# drs1 ATP-dependent RNA helicase drs1 in Schizosaccharomyces pombe [Q09903]

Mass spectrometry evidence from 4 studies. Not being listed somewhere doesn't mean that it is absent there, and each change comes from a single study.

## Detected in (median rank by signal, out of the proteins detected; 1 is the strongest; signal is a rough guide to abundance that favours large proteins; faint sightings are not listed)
- cultured cells	#1100 of 3000 (2 studies, 890 to 1400)

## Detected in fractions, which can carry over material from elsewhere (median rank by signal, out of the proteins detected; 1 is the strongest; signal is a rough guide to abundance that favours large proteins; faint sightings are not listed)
- cultured cells, culture medium	#710 of 2800 (1 study)

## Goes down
- phosphate-free medium for 4 h vs before starvation [Schizosaccharomyces pombe whole-cell lysates]: 1.4-fold
- phosphate-free medium for 8 h vs before starvation [Schizosaccharomyces pombe whole-cell lysates]: 1.8-fold
- phosphate-free medium for 12 h vs before starvation [Schizosaccharomyces pombe whole-cell lysates]: 1.6-fold
- phosphate-free medium for 24 h vs before starvation [Schizosaccharomyces pombe whole-cell lysates]: 1.4-fold
- phosphate starvation for 12 h vs phosphate-replete medium [culture medium of Schizosaccharomyces pombe cells grown in defined synthetic medium for 12 h]: 2-fold (n=3)